Burkholderia cenocepacia BCAL1798 Exported protein

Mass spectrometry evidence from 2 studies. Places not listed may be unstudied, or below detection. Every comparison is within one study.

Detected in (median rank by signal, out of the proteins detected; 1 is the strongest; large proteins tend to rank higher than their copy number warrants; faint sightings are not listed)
cultured cells  #570 of 2200 (2 studies, 500 to 640)

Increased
OGC deletion vs wild type, in Burkholderia cenocepacia K56-2 whole cells grown in LB: 2.1-fold (n=5)
pglL and OGC double deletion vs wild type, in Burkholderia cenocepacia K56-2 whole cells grown in LB: 1.7-fold (n=5)